Title: EMF1 (Protein EMBRYONIC FLOWER 1) in Arabidopsis thaliana [Q9LYD9]

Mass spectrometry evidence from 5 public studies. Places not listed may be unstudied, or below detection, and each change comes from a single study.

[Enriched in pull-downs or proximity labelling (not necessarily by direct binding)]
- CLF-GFP pull-down vs wild-type control without GFP — anti-GFP pull-downs from whole inflorescences of Arabidopsis thaliana — quantified only in CLF-GFP (n=3)
- SWN-GFP pull-down vs wild-type control without GFP — anti-GFP pull-downs from whole inflorescences of Arabidopsis thaliana — quantified only in SWN-GFP (n=3)
- TRB3-GFP pull-down vs EDS1-GFP background control — anti-GFP pull-downs from nuclei-enriched extracts of leaves of transgenic Arabidopsis thaliana plants — quantified only in TRB3-GFP (n=3)
- RGA-TurboID pull-down vs GFP-TurboID control — streptavidin pull-downs from Arabidopsis thaliana seedlings expressing RGA-TurboID vs streptavidin pull-downs from Arabidopsis thaliana seedlings expressing GFP-TurboID — 3.7× (n=3)
- histone H2B-TurboID pull-down vs nuclear TurboID-YFP control — biotin-labelled streptavidin pull-downs from transgenic Arabidopsis thaliana seedlings expressing nuclear TurboID-YFP — 6× (n=3)
- CHR4 pull-down vs YFP alone — GFP-trap pull-downs from nuclei of Arabidopsis thaliana shoot tissue — quantified only in CHR4 bait (n=3)